Glycine max GLYMA_10G245200 40S ribosomal protein S3a

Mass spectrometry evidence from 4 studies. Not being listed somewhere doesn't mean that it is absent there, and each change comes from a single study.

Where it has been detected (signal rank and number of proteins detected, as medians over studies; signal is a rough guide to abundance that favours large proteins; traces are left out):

- leaf: no. 280 of 4500 (2 studies, 240 to 310)
- root: no. 1500 of 5500 (1 study)
- radicle: no. 1300 of 3100 (1 study)

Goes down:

- low phosphate vs high phosphate — first trifoliate leaves of soybean (Williams 82) seedlings grown hydroponically — 2× (n=3)